**Keratin, type II cytoskeletal 71 (Krt71) in Mus musculus**

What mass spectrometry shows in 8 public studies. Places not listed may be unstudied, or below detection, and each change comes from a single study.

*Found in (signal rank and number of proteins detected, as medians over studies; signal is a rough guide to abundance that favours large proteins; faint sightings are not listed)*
back skin dermis	rank 18 of 1900 (1 study)
skin	rank 170 of 2700 (3 studies, 26 to 930)
saliva	rank 260 of 2700 (1 study)
ear dermis	rank 240 of 2000 (1 study)
back skin	rank 470 of 3600 (1 study)
forepaw	rank 650 of 3500 (1 study)
tear fluid	rank 420 of 1100 (1 study)

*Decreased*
imiquimod with vehicle gel vs vehicle gel only — back skin of adult mice — 69-fold (n=6)
anti-IL-17RA antibody vs vehicle gel, both with imiquimod — back skin of adult mice — 3.1-fold (n=6)